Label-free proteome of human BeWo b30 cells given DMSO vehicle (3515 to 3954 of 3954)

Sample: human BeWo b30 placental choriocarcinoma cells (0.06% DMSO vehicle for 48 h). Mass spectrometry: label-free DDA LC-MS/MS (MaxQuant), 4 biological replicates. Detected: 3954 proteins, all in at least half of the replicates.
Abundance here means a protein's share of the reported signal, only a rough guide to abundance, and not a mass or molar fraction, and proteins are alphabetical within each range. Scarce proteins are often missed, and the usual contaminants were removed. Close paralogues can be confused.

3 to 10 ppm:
Gene name	Protein id	Protein name
ABI2	Q9NYB9	Abl interactor 2
ACBD7	Q8N6N7	Acyl-CoA-binding domain-containing protein 7
ALDH16A1	Q8IZ83	Aldehyde dehydrogenase family 16 member A1
ANKLE2	Q86XL3	Ankyrin repeat and LEM domain-containing protein 2
ANKRD40	Q6AI12	Ankyrin repeat domain-containing protein 40
ARG2	P78540	Arginase-2, mitochondrial
ARHGEF2	Q92974	Rho guanine nucleotide exchange factor 2
ASPH	Q12797	Aspartyl/asparaginyl beta-hydroxylase
ATAD1	Q8NBU5	Outer mitochondrial transmembrane helix translocase
BICRA	Q9NZM4	BRD4-interacting chromatin-remodeling complex-associated protein
BIRC6	Q9NR09	Dual E2 ubiquitin-conjugating enzyme/E3 ubiquitin-protein ligase BIRC6
BLM	P54132	RecQ-like DNA helicase BLM
BLTP3B	A0JNW5	Bridge-like lipid transfer protein family member 3B
BMS1	Q14692	Ribosome biogenesis protein BMS1 homolog
BRCC3	P46736	Lys-63-specific deubiquitinase BRCC36
C6orf132	Q5T0Z8	Uncharacterized protein C6orf132
C8orf33	Q9H7E9	UPF0488 protein C8orf33
CBX2	Q14781	Chromobox protein homolog 2
CCDC25	Q86WR0	Coiled-coil domain-containing protein 25
CCDC65	Q8IXS2	Dynein regulatory complex subunit 2
CCDC88A	Q3V6T2	Girdin
CFAP43	Q8NDM7	Cilia- and flagella-associated protein 43
CHD7	Q9P2D1	Chromodomain-helicase-DNA-binding protein 7
CHN2	P52757	Beta-chimaerin
CHRAC1	Q9NRG0	Chromatin accessibility complex protein 1
CHST14	Q8NCH0	Carbohydrate sulfotransferase 14
CIZ1	Q9ULV3	Cip1-interacting zinc finger protein
COBLL1	Q53SF7	Cordon-bleu protein-like 1
COMMD10	Q9Y6G5	COMM domain-containing protein 10
CRCP	O75575	DNA-directed RNA polymerase III subunit RPC9
CREBBP	Q92793	CREB-binding protein
CSPG4	Q6UVK1	Chondroitin sulfate proteoglycan 4
CUEDC2	Q9H467	CUE domain-containing protein 2
CXXC1	Q9P0U4	CXXC-type zinc finger protein 1
DCAF1	Q9Y4B6	DDB1- and CUL4-associated factor 1
DCP1B	Q8IZD4	mRNA-decapping enzyme 1B
DCUN1D5	Q9BTE7	DCN1-like protein 5
DDX24	Q9GZR7	ATP-dependent RNA helicase DDX24
DDX59	Q5T1V6	Probable ATP-dependent RNA helicase DDX59
DERA	Q9Y315	Deoxyribose-phosphate aldolase
E4F1	Q66K89	Transcription factor E4F1
ECT2	Q9H8V3	Protein ECT2
EIF2B4	Q9UI10	Translation initiation factor eIF2B subunit delta
EVL	Q9UI08	Ena/VASP-like protein
FAM118A	Q9NWS6	Protein FAM118A
FASTKD2	Q9NYY8	FAST kinase domain-containing protein 2, mitochondrial
FBXO28	Q9NVF7	F-box only protein 28
FIGNL2	A6NMB9	Fidgetin-like protein 2
FOXO4	P98177	Forkhead box protein O4
FRRS1	Q6ZNA5	Ferric-chelate reductase 1
FRYL	O94915	Protein furry homolog-like
GCC1	Q96CN9	GRIP and coiled-coil domain-containing protein 1
GINS1	Q14691	DNA replication complex GINS protein PSF1
GLG1	Q92896	Golgi apparatus protein 1
GLMP	Q8WWB7	Glycosylated lysosomal membrane protein
GNG10	P50151	Guanine nucleotide-binding protein G(I)/G(S)/G(O) subunit gamma-10
GPS1	Q13098	COP9 signalosome complex subunit 1
GSTO1	P78417	Glutathione S-transferase omega-1
GTPBP1	O00178	GTP-binding protein 1
GULP1	Q9UBP9	PTB domain-containing engulfment adapter protein 1
HACD3	Q9P035	Very-long-chain (3R)-3-hydroxyacyl-CoA dehydratase 3
HMGCR	P04035	3-hydroxy-3-methylglutaryl-coenzyme A reductase
HNRNPLL	Q8WVV9	Heterogeneous nuclear ribonucleoprotein L-like
HOMER3	Q9NSC5	Homer protein homolog 3
ICE1	Q9Y2F5	Little elongation complex subunit 1
ING1	Q9UK53	Inhibitor of growth protein 1
ING4	Q9UNL4	Inhibitor of growth protein 4
KMT2A	Q03164	Histone-lysine N-methyltransferase 2A
LCMT1	Q9UIC8	Leucine carboxyl methyltransferase 1
LGALSL	Q3ZCW2	Galectin-related protein
LHPP	Q9H008	Phospholysine phosphohistidine inorganic pyrophosphate phosphatase
MAPKAPK3	Q16644	MAP kinase-activated protein kinase 3
MCCC2	Q9HCC0	Methylcrotonoyl-CoA carboxylase beta chain, mitochondrial
MCEE	Q96PE7	Methylmalonyl-CoA epimerase, mitochondrial
MICU1	Q9BPX6	Calcium uptake protein 1, mitochondrial
MLST8	Q9BVC4	Target of rapamycin complex subunit LST8
MNX1	P50219	Motor neuron and pancreas homeobox protein 1
MOB4	Q9Y3A3	MOB-like protein phocein
MRPL15	Q9P015	Large ribosomal subunit protein uL15m
MRPS24	Q96EL2	Small ribosomal subunit protein uS3m
MSTO1	Q9BUK6	Protein misato homolog 1
NAF1	Q96HR8	H/ACA ribonucleoprotein complex non-core subunit NAF1
NCOA3	Q9Y6Q9	Nuclear receptor coactivator 3
NDUFA13	Q9P0J0	NADH dehydrogenase [ubiquinone] 1 alpha subcomplex subunit 13
NDUFA6	P56556	NADH dehydrogenase [ubiquinone] 1 alpha subcomplex subunit 6
NECAP2	Q9NVZ3	Adaptin ear-binding coat-associated protein 2
NF1	P21359	Neurofibromin
NNT	Q13423	NAD(P) transhydrogenase, mitochondrial
NOM1	Q5C9Z4	Nucleolar MIF4G domain-containing protein 1
NRF1	Q16656	Nuclear respiratory factor 1
NT5C	Q8TCD5	5'(3')-deoxyribonucleotidase, cytosolic type
OXA1L	Q15070	Mitochondrial inner membrane protein OXA1L
PHF23	Q9BUL5	PHD finger protein 23
PI4K2A	Q9BTU6	Phosphatidylinositol 4-kinase type 2-alpha
PLEKHA7	Q6IQ23	Pleckstrin homology domain-containing family A member 7
POLD2	P49005	DNA polymerase delta subunit 2
PPP4R1	Q8TF05	Serine/threonine-protein phosphatase 4 regulatory subunit 1
PRPF38B	Q5VTL8	Pre-mRNA-splicing factor 38B
PRR12	Q9ULL5	Proline-rich protein 12
PTK2	Q05397	Focal adhesion kinase 1
PWWP2A	Q96N64	PWWP domain-containing protein 2A
RAB25	P57735	Ras-related protein Rab-25
RAB4A	P20338	Ras-related protein Rab-4A
RABGGTB	P53611	Geranylgeranyl transferase type-2 subunit beta
RBM12B	Q8IXT5	RNA-binding protein 12B
RBM47	A0AV96	RNA-binding protein 47
RDH13	Q8NBN7	Retinol dehydrogenase 13
RNF138	Q8WVD3	E3 ubiquitin-protein ligase RNF138
RNF214	Q8ND24	RING finger protein 214
RRM2B	Q7LG56	Ribonucleoside-diphosphate reductase subunit M2 B
RUFY3	Q7L099	Protein RUFY3
SEC11A	P67812	Signal peptidase complex catalytic subunit SEC11A
SELENOS	Q9BQE4	Selenoprotein S
SH3BGRL2	Q9UJC5	SH3 domain-binding glutamic acid-rich-like protein 2
SHMT1	P34896	Serine hydroxymethyltransferase, cytosolic
SHROOM2	Q13796	Protein Shroom2
SIAE	Q9HAT2	Sialate O-acetylesterase
SLBP	Q14493	Histone RNA hairpin-binding protein
SLC16A3	O15427	Monocarboxylate transporter 4
SLC38A10	Q9HBR0	Solute carrier family 38 member 10
SMAD5	Q99717	Mothers against decapentaplegic homolog 5
SNRNP48	Q6IEG0	U11/U12 small nuclear ribonucleoprotein 48 kDa protein
SSBP3	Q9BWW4	Single-stranded DNA-binding protein 3
STIM1	Q13586	Stromal interaction molecule 1
SUZ12	Q15022	Polycomb protein SUZ12
SVBP	Q8N300	Small vasohibin-binding protein
TAF12	Q16514	Transcription initiation factor TFIID subunit 12
TBRG4	Q969Z0	FAST kinase domain-containing protein 4
TERF2	Q15554	Telomeric repeat-binding factor 2
TMEM245	Q9H330	Transmembrane protein 245
TMEM9	Q9P0T7	Proton-transporting V-type ATPase complex assembly regulator TMEM9
TMTC3	Q6ZXV5	Protein O-mannosyl-transferase TMTC3
TOLLIP	Q9H0E2	Toll-interacting protein
TOR1B	O14657	Torsin-1B
TSC1	Q92574	Hamartin
TSC22D4	Q9Y3Q8	TSC22 domain family protein 4
TTK	P33981	Dual specificity protein kinase TTK
TUT7	Q5VYS8	Terminal uridylyltransferase 7
UBE2E1	Y-FGCZCont00056	
UBE4B	O95155	Ubiquitin conjugation factor E4 B
UQCC6	Q69YU5	Ubiquinol-cytochrome c reductase complex assembly factor 6
VAMP7	P51809	Vesicle-associated membrane protein 7
VKORC1L1	Q8N0U8	Vitamin K epoxide reductase complex subunit 1-like protein 1
VMA21	Q3ZAQ7	Vacuolar ATPase assembly integral membrane protein VMA21
WASHC2C	Q9Y4E1	WASH complex subunit 2C
WDR18	Q9BV38	WD repeat-containing protein 18
XPC	Q01831	DNA repair protein complementing XP-C cells
ZC3HC1	Q86WB0	Zinc finger C3HC-type protein 1
ZFC3H1	O60293	Zinc finger C3H1 domain-containing protein
ZNF362	Q5T0B9	Zinc finger protein 362
ZNF787	Q6DD87	Zinc finger protein 787

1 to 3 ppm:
Symbol	Protein id	Protein
ABCA3	Q99758	Phospholipid-transporting ATPase ABCA3
ABHD12	Q8N2K0	Lysophosphatidylserine lipase ABHD12
ABL2	P42684	Tyrosine-protein kinase ABL2
ADD3	Q9UEY8	Gamma-adducin
ANAPC7	Q9UJX3	Anaphase-promoting complex subunit 7
AP1M1	Q9BXS5	AP-1 complex subunit mu-1
AP2M1	Q96CW1	AP-2 complex subunit mu
AP3M1	Q9Y2T2	AP-3 complex subunit mu-1
APLP2	Q06481	Amyloid beta precursor like protein 2
ARFGEF1	Q9Y6D6	Brefeldin A-inhibited guanine nucleotide-exchange protein 1
ARHGAP27	Q6ZUM4	Rho GTPase-activating protein 27
ARHGAP8	P85298	Rho GTPase-activating protein 8
ARHGEF18	Q6ZSZ5	Rho guanine nucleotide exchange factor 18
ASXL2	Q76L83	Putative Polycomb group protein ASXL2
ATF7	P17544	Cyclic AMP-dependent transcription factor ATF-7
ATG16L1	Q676U5	Autophagy-related protein 16-1
BCKDK	O14874	Branched-chain alpha-ketoacid dehydrogenase kinase
BCL9	O00512	B-cell CLL/lymphoma 9 protein
BNIP3	Q12983	BCL2/adenovirus E1B 19 kDa protein-interacting protein 3
BORCS8	Q96FH0	BLOC-1-related complex subunit 8
BUB1B	O60566	Mitotic checkpoint serine/threonine-protein kinase BUB1 beta
C2orf72	A6NCS6	Uncharacterized protein C2orf72
CADM4	Q8NFZ8	Cell adhesion molecule 4
CALCOCO2	Q13137	Calcium-binding and coiled-coil domain-containing protein 2
CAPN2	P17655	Calpain-2 catalytic subunit
CASP2	P42575	Caspase-2
CASP6	P55212	Caspase-6
CASP8	Q14790	Caspase-8
CCDC186	Q7Z3E2	Coiled-coil domain-containing protein 186
CCDC22	O60826	Coiled-coil domain-containing protein 22
CCDC90B	Q9GZT6	Coiled-coil domain-containing protein 90B, mitochondrial
CCNK	O75909	Cyclin-K
CDC123	O75794	Translation initiation factor eIF2 assembly protein
CLDND1	Q9NY35	Claudin domain-containing protein 1
CLSPN	Q9HAW4	Claspin
COL12A1	Q99715	Collagen alpha-1(XII) chain
COQ9	O75208	Ubiquinone biosynthesis protein COQ9, mitochondrial
CPNE1	Q99829	Copine-1
CTDP1	Q9Y5B0	RNA polymerase II subunit A C-terminal domain phosphatase
CTDSPL	O15194	CTD small phosphatase-like protein
CTR9	Q6PD62	RNA polymerase-associated protein CTR9 homolog
DAPK3	O43293	Death-associated protein kinase 3
DAXX	Q9UER7	Death domain-associated protein 6
DDX54	Q8TDD1	ATP-dependent RNA helicase DDX54
DDX55	Q8NHQ9	ATP-dependent RNA helicase DDX55
DHODH	Q02127	Dihydroorotate dehydrogenase (quinone), mitochondrial
DHPS	P49366	Deoxyhypusine synthase
DHTKD1	Q96HY7	2-oxoadipate dehydrogenase complex component E1
DIS3	Q9Y2L1	Exosome complex exonuclease RRP44
DNMT3A	Q9Y6K1	DNA (cytosine-5)-methyltransferase 3A
EEF1A2	Q05639	Elongation factor 1-alpha 2
EIF2D	P41214	Eukaryotic translation initiation factor 2D
EIF4ENIF1	Q9NRA8	Eukaryotic translation initiation factor 4E transporter
ELL	P55199	RNA polymerase II elongation factor ELL
EMC4	Q5J8M3	ER membrane protein complex subunit 4
EMILIN2	Q9BXX0	EMILIN-2
EP400	Q96L91	E1A-binding protein p400
ERICH1	Q86X53	Glutamate-rich protein 1
ETV6	P41212	Transcription factor ETV6
FAM184B	Q9ULE4	Protein FAM184B
FAM81A	Q8TBF8	Protein FAM81A
FGD6	Q6ZV73	FYVE, RhoGEF and PH domain-containing protein 6
FHIP2A	Q5W0V3	FHF complex subunit HOOK interacting protein 2A
FLAD1	Q8NFF5	FAD synthase
FNDC3B	Q53EP0	Fibronectin type III domain-containing protein 3B
FOXO3	O43524	Forkhead box protein O3
FXR2	P51116	RNA-binding protein FXR2
GATB	O75879	Glutamyl-tRNA(Gln) amidotransferase subunit B, mitochondrial
GOLIM4	O00461	Golgi integral membrane protein 4
GTF2A1	P52655	Transcription initiation factor IIA subunit 1
GTF3C1	Q12789	General transcription factor 3C polypeptide 1
GUSB	P08236	Beta-glucuronidase
HARS2	P49590	Histidine--tRNA ligase, mitochondrial
HCLS1	P14317	Hematopoietic lineage cell-specific protein
HDHD2	Q9H0R4	Haloacid dehalogenase-like hydrolase domain-containing protein 2
HMG20B	Q9P0W2	SWI/SNF-related matrix-associated actin-dependent regulator of chromatin subfamily E member 1-related
HSPA4L	O95757	Heat shock 70 kDa protein 4L
HYDIN	Q4G0P3	Hydrocephalus-inducing protein homolog
INPP5F	Q9Y2H2	Phosphatidylinositide phosphatase SAC2
IPO8	O15397	Importin-8
JARID2	Q92833	Protein Jumonji
KDM2A	Q9Y2K7	Lysine-specific demethylase 2A
KIF20B	Q96Q89	Kinesin-like protein KIF20B
KIN	O60870	DNA/RNA-binding protein KIN17
L2HGDH	Q9H9P8	L-2-hydroxyglutarate dehydrogenase, mitochondrial
LARP1B	Q659C4	La-related protein 1B
LAS1L	Q9Y4W2	Ribosomal biogenesis protein LAS1L
LCLAT1	Q6UWP7	Lysocardiolipin acyltransferase 1
LENG8	Q96PV6	Leukocyte receptor cluster member 8
LRSAM1	Q6UWE0	E3 ubiquitin-protein ligase LRSAM1
MAD2L1BP	Q15013	MAD2L1-binding protein
MAPK3	P27361	Mitogen-activated protein kinase 3
MBIP	Q9NS73	MAP3K12-binding inhibitory protein 1
MCRIP2	Q9BUT9	MAPK regulated corepressor interacting protein 2
MECP2	P51608	Methyl-CpG-binding protein 2
MID1	O15344	E3 ubiquitin-protein ligase Midline-1
MINK1	Q8N4C8	Misshapen-like kinase 1
MIPEP	Q99797	Mitochondrial intermediate peptidase
MIS12	Q9H081	Protein MIS12 homolog
MIS18BP1	Q6P0N0	Mis18-binding protein 1
MMP2	P08253	72 kDa type IV collagenase
MRPS15	P82914	Small ribosomal subunit protein uS15m
MRPS17	Q9Y2R5	Small ribosomal subunit protein uS17m
MTA3	Q9BTC8	Metastasis-associated protein MTA3
MTFR1L	Q9H019	Mitochondrial fission regulator 1-like
MTUS1	Q9ULD2	Microtubule-associated tumor suppressor 1
MYBL2	P10244	Myb-related protein B
MYO6	Q9UM54	Unconventional myosin-VI
NAPB	Q9H115	Beta-soluble NSF attachment protein
NEK7	Q8TDX7	Serine/threonine-protein kinase Nek7
NEXN	Q0ZGT2	Nexilin
NHSL3	Q9P206	NHS-like protein 3
NLE1	Q9NVX2	Notchless protein homolog 1
NOL9	Q5SY16	Polynucleotide 5'-hydroxyl-kinase NOL9
NPAT	Q14207	Protein NPAT
NSUN5	Q96P11	28S rRNA (cytosine-C(5))-methyltransferase
NUAK2	Q9H093	NUAK family SNF1-like kinase 2
NUP160	Q12769	Nuclear pore complex protein Nup160
NUP188	Q5SRE5	Nucleoporin NUP188
NVL	O15381	Nuclear valosin-containing protein-like
OPTN	Q96CV9	Optineurin
ORC3	Q9UBD5	Origin recognition complex subunit 3
PC	P11498	Pyruvate carboxylase, mitochondrial
PDCD11	Q14690	Protein RRP5 homolog
PEX13	Q92968	Peroxisomal membrane protein PEX13
PEX5	P50542	Peroxisomal targeting signal 1 receptor
PGM2	Q96G03	Phosphopentomutase
PHACTR2	O75167	Phosphatase and actin regulator 2
PIGT	Q969N2	GPI-anchor transamidase component PIGT
PIK3R1	P27986	Phosphatidylinositol 3-kinase regulatory subunit alpha
PLCB3	Q01970	1-phosphatidylinositol 4,5-bisphosphate phosphodiesterase beta-3
PMS1	P54277	PMS1 protein homolog 1
POLR1A	O95602	DNA-directed RNA polymerase I subunit RPA1
POLR1H	Q9P1U0	DNA-directed RNA polymerase I subunit RPA12
POLR3B	Q9NW08	DNA-directed RNA polymerase III subunit RPC2
PPCS	Q9HAB8	Phosphopantothenate--cysteine ligase
PPP1R12C	Q9BZL4	Protein phosphatase 1 regulatory subunit 12C
PPP6C	O00743	Serine/threonine-protein phosphatase 6 catalytic subunit
PPWD1	Q96BP3	Peptidylprolyl isomerase domain and WD repeat-containing protein 1
PREPL	Q4J6C6	Prolyl endopeptidase-like
PRIM2	P49643	DNA primase large subunit
PRKRIP1	Q9H875	PRKR-interacting protein 1
PRR15	Q8IV56	Proline-rich protein 15
PSEN1	P49768	Presenilin-1
PSMG2	Q969U7	Proteasome assembly chaperone 2
PTPRD	P23468	Receptor-type tyrosine-protein phosphatase delta
PUM3	Q15397	Pumilio homolog 3
PURB	Q96QR8	Transcriptional regulator protein Pur-beta
PUS7L	Q9H0K6	Pseudouridylate synthase PUS7L
RABEP2	Q9H5N1	Rab GTPase-binding effector protein 2
RABEPK	Q7Z6M1	Rab9 effector protein with kelch motifs
RABGGTA	Q92696	Geranylgeranyl transferase type-2 subunit alpha
RAD18	Q9NS91	E3 ubiquitin-protein ligase RAD18
RASSF8	Q8NHQ8	Ras association domain-containing protein 8
RBFOX3	A6NFN3	RNA binding protein fox-1 homolog 3
RCCD1	A6NED2	RCC1 domain-containing protein 1
RDH14	Q9HBH5	Retinol dehydrogenase 14
RELCH	Q9P260	RAB11-binding protein RELCH
RFC3	P40938	Replication factor C subunit 3
RFLNB	Q8N5W9	Refilin-B
RGS10	O43665	Regulator of G-protein signaling 10
RNF169	Q8NCN4	E3 ubiquitin-protein ligase RNF169
RNF213	Q63HN8	E3 ubiquitin-protein ligase RNF213
RNF220	Q5VTB9	E3 ubiquitin-protein ligase RNF220
RPRD1A	Q96P16	Regulation of nuclear pre-mRNA domain-containing protein 1A
RRM1	P23921	Ribonucleoside-diphosphate reductase large subunit
RRP12	Q5JTH9	RRP12-like protein
RXRA	P19793	Retinoic acid receptor RXR-alpha
SAMHD1	Q9Y3Z3	Deoxynucleoside triphosphate triphosphohydrolase SAMHD1
SEC24A	O95486	Protein transport protein Sec24A
SEC62	Q99442	Translocation protein SEC62
SEPTIN10	Q9P0V9	Septin-10
SH3BP5	O60239	SH3 domain-binding protein 5
SIRT1	Q96EB6	NAD-dependent protein deacetylase sirtuin-1
SLC12A9	Q9BXP2	Solute carrier family 12 member 9
SLC27A4	Q6P1M0	Long-chain fatty acid transport protein 4
SMG7	Q92540	Nonsense-mediated mRNA decay factor SMG7
SQLE	Q14534	Squalene monooxygenase
STARD4	Q96DR4	StAR-related lipid transfer protein 4
STAT3	P40763	Signal transducer and activator of transcription 3
STXBP1	P61764	Syntaxin-binding protein 1
STXBP3	O00186	Syntaxin-binding protein 3
SUMF1	Q8NBK3	Formylglycine-generating enzyme
SURF1	Q15526	Surfeit locus protein 1
TANK	Q92844	TRAF family member-associated NF-kappa-B activator
TBC1D15	Q8TC07	TBC1 domain family member 15
TCAF1	Q9Y4C2	TRPM8 channel-associated factor 1
TCTN3	Q6NUS6	Tectonic-3
THOC6	Q86W42	THO complex subunit 6
THUMPD3	Q9BV44	tRNA (guanine(6)-N(2))-methyltransferase THUMP3
TIMELESS	Q9UNS1	Protein timeless homolog
TJP3	O95049	Tight junction protein ZO-3
TKFC	Q3LXA3	Triokinase/FMN cyclase
TLE5	Q08117	TLE family member 5
TMBIM6	P55061	Bax inhibitor 1
TMED3	Q9Y3Q3	Transmembrane emp24 domain-containing protein 3
TMEM43	Q9BTV4	Transmembrane protein 43
TP53I3	Q53FA7	Quinone oxidoreductase PIG3
TP53RK	Q96S44	EKC/KEOPS complex subunit TP53RK
TRAF2	Q12933	TNF receptor-associated factor 2
TRIO	O75962	Triple functional domain protein
TRMT1L	Q7Z2T5	tRNA (guanine(27)-N(2))-dimethyltransferase
UBAC2	Q8NBM4	Ubiquitin-associated domain-containing protein 2
UBE2Q1	Q7Z7E8	Ubiquitin-conjugating enzyme E2 Q1
UBL7	Q96S82	Ubiquitin-like protein 7
WDR3	Q9UNX4	WD repeat-containing protein 3
WDR48	Q8TAF3	WD repeat-containing protein 48
WEE1	P30291	Wee1-like protein kinase
WRAP53	Q9BUR4	Telomerase Cajal body protein 1
XAB2	Q9HCS7	Pre-mRNA-splicing factor SYF1
YY1AP1	Q9H869	YY1-associated protein 1
ZDBF2	Q9HCK1	DBF4-type zinc finger-containing protein 2
ZDHHC20	Q5W0Z9	Palmitoyltransferase ZDHHC20
ZFP64	Q9NTW7	Zinc finger protein 64
ZHX3	Q9H4I2	Zinc fingers and homeoboxes protein 3
ZNF428	Q96B54	Zinc finger protein 428
ZNF528	Q3MIS6	Zinc finger protein 528
ZNF646	O15015	Zinc finger protein 646
ZNHIT3	Q15649	Zinc finger HIT domain-containing protein 3
ZNHIT6	Q9NWK9	Box C/D snoRNA protein 1
ZSCAN21	Q9Y5A6	Zinc finger and SCAN domain-containing protein 21
ZZZ3	Q8IYH5	ZZ-type zinc finger-containing protein 3

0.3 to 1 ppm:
Gene	Accession	Description
AASS	Q9UDR5	Alpha-aminoadipic semialdehyde synthase, mitochondrial
ABRAXAS1	Q6UWZ7	BRCA1-A complex subunit Abraxas 1
ACO1	P21399	Cytoplasmic aconitate hydratase
AFAP1	Q8N556	Actin filament-associated protein 1
AHDC1	Q5TGY3	Transcription factor Gibbin
ALKBH5	Q6P6C2	RNA demethylase ALKBH5
ALMS1	Q8TCU4	Centrosome-associated protein ALMS1
ANKFY1	Q9P2R3	Rabankyrin-5
ARHGEF11	O15085	Rho guanine nucleotide exchange factor 11
BRAT1	Q6PJG6	Integrator complex assembly factor BRAT1
CACTIN	Q8WUQ7	Splicing factor Cactin
CASP7	P55210	Caspase-7
CCDC126	Q96EE4	Coiled-coil domain-containing protein 126
CCSAP	Q6IQ19	Centriole, cilia and spindle-associated protein
CDC7	O00311	Cell division cycle 7-related protein kinase
CEP350	Q5VT06	Centrosome-associated protein 350
CNOT10	Q9H9A5	CCR4-NOT transcription complex subunit 10
COG3	Q96JB2	Conserved oligomeric Golgi complex subunit 3
CPPED1	Q9BRF8	Serine/threonine-protein phosphatase CPPED1
CSNK1A1L	Q8N752	Casein kinase I isoform alpha-like
CTBP1	Q13363	C-terminal-binding protein 1
CWC22	Q9HCG8	Pre-mRNA-splicing factor CWC22 homolog
DBR1	Q9UK59	Lariat debranching enzyme
DHX37	Q8IY37	Probable ATP-dependent RNA helicase DHX37
DOHH	Q9BU89	Deoxyhypusine hydroxylase
EXOC4	Q96A65	Exocyst complex component 4
FAM83H	Q6ZRV2	Protein FAM83H
FLVCR2	Q9UPI3	Choline/ethanolamine transporter FLVCR2
GPR107	Q5VW38	Protein GPR107
GTPBP10	A4D1E9	GTP-binding protein 10
IMPACT	Q9P2X3	Protein IMPACT
INTS3	Q68E01	Integrator complex subunit 3
ITGA3	P26006	Integrin alpha-3
KAT7	O95251	Histone acetyltransferase KAT7
LAGE3	Q14657	EKC/KEOPS complex subunit LAGE3
LAMTOR2	Q9Y2Q5	Ragulator complex protein LAMTOR2
LDAH	Q9H6V9	Lipid droplet-associated hydrolase
MARK3	P27448	MAP/microtubule affinity-regulating kinase 3
MROH5	Q6ZUA9	Maestro heat-like repeat family member 5
MRPS5	P82675	Small ribosomal subunit protein uS5m
MSH3	P20585	DNA mismatch repair protein Msh3
NAA20	P61599	N-alpha-acetyltransferase 20
NFE2L3	Q9Y4A8	Nuclear factor erythroid 2-related factor 3
NFRKB	Q6P4R8	Nuclear factor related to kappa-B-binding protein
NOP9	Q86U38	Nucleolar protein 9
PARN	O95453	Poly(A)-specific ribonuclease PARN
PIK3C2A	O00443	Phosphatidylinositol 4-phosphate 3-kinase C2 domain-containing subunit alpha
RECQL5	O94762	ATP-dependent DNA helicase Q5
REST	Q13127	RE1-silencing transcription factor
ROCK2	O75116	Rho-associated protein kinase 2
RUNX1	Q01196	Runt-related transcription factor 1
RYBP	Q8N488	RING1 and YY1-binding protein
SEC61A1	P61619	Protein transport protein Sec61 subunit alpha isoform 1
STX18	Q9P2W9	Syntaxin-18
TCF3	P15923	Transcription factor E2-alpha
TNRC6A	Q8NDV7	Trinucleotide repeat-containing gene 6A protein
TRIM56	Q9BRZ2	E3 ubiquitin-protein ligase TRIM56
TTC17	Q96AE7	Tetratricopeptide repeat protein 17
TXLNG	Q9NUQ3	Gamma-taxilin
ZFAND5	O76080	AN1-type zinc finger protein 5
ZSCAN12	O43309	Zinc finger and SCAN domain-containing protein 12
ZW10	O43264	Centromere/kinetochore protein zw10 homolog

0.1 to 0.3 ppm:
Gene	Accession	Protein name
DOT1L	Q8TEK3	Histone-lysine N-methyltransferase, H3 lysine-79 specific
GPBP1	Q86WP2	Vasculin
OSBPL10	Q9BXB5	Oxysterol-binding protein-related protein 10
RLF	Q13129	Zinc finger protein Rlf
SIPA1L3	O60292	Signal-induced proliferation-associated 1-like protein 3